Title: GC-MS metabolite profile of wild-type mouse hindbrain at postnatal day 22

Hindbrains from 22-day-old wild-type C57BL/6N mice were homogenized and analysed by gas chromatography-mass spectrometry, which measures small polar metabolites, organic acids and sterols. They act as age-matched controls for twitcher mice, a Krabbe disease model lacking galactosylceramidase.

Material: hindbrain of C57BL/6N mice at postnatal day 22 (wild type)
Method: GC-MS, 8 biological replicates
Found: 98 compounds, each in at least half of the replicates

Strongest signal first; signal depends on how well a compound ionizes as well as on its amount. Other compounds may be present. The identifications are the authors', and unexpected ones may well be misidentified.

1. Phosphate
2. Lactic acid
3. myo-Inositol
4. Aspartic acid
5. Glycine
6. Cholesterol
7. Alanine
8. GABA
9. Glycerol
10. Ascorbic acid
11. Serine
12. SM 18:1;O2/18:0
13. Urea
14. Phosphoethanolamine
15. Pyrophosphate
16. Malic acid
17. Glucose 6-phosphate
18. Ethanolamine
19. Glycerol 3-phosphate
20. Oleic acid
21. Cystathionine
22. Citric acid
23. Taurine
24. Fructose 6-phosphate
25. SM with a 16:0 acyl chain
26. Cysteine
27. Uracil
28. scyllo-Inositol
29. Inositol 1-phosphate
30. cis-Vaccenic acid
31. Adenine
32. 2-Pyrrolidinone
33. Methylphosphate
34. Ribulose 5-phosphate or Xylulose 5-phosphate
35. Mannose 6-phosphate
36. 3-Hydroxybutyric acid
37. Fumaric acid
38. Ornithine
39. beta-Alanine
40. Ribose 5-phosphate
41. Hypotaurine
42. 7beta-Hydroxycholesterol
43. Lathosterol
44. Fructose
45. MG 16:0
46. Glycerophosphoethanolamine
47. 2-Hydroxyglutaric acid
48. Mannose
49. Ribose
50. MG 18:0
51. trans-4-Hydroxyproline
52. Dehydroascorbic acid
53. Homoserine
54. Putrescine
55. 2-Aminoadipic acid
56. Sorbitol
57. Desmosterol
58. Glucose
59. 7alpha-Hydroxycholesterol
60. Glycerol 2-phosphate
61. DG 16:0_16:0
62. Oxalic acid
63. 1,6-Anhydroglucose
64. Campesterol
65. Sarcosine
66. Dihydrouracil
67. Arabinose
68. Erythronic acid (tentative)
69. Cysteinylglycine
70. Maltose
71. Inositol phosphate
72. Ribitol
73. Erythritol
74. Lanosterol
75. 1,5-Anhydroglucitol
76. 2-Hydroxybutyric acid
77. Phosphoserine
78. N-Acetylglucosamine
79. UDP-galactose
80. Maltotriose
81. Glyceric acid
82. 5-Hydroxyindoleacetic acid
83. 3-Phosphoglyceric acid
84. Xylonic acid
85. Arabitol
86. Allantoin
87. Sedoheptulose 7-phosphate
88. Lignoceric acid
89. Xylose
90. Glucaric acid
91. Mannitol
92. Uric acid
93. Ribulose
94. chiro-Inositol
95. Phosphoglycolic acid
96. Xylulose
97. alpha-Tocopherol
98. Dihydroxyacetone

Phosphate, lactate, myo-inositol and aspartate are the strongest signals, followed by glycine and then cholesterol from myelin. Lactate and free phosphate rise after death, so their intensities depend partly on how fast the tissue was frozen.